**CLASP2 – Cytoplasmic linker associated protein 2, Macaca fascicularis**

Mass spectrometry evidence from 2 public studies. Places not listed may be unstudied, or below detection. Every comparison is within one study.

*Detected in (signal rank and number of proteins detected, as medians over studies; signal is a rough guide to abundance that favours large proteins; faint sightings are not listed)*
cerebral cortex  rank 500 of 5300 (1 study)
spinal cord  rank 590 of 5200 (1 study)

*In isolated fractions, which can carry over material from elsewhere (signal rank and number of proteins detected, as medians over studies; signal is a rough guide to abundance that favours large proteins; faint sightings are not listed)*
cerebral cortex, synaptosomes  rank 1400 of 7900 (1 study)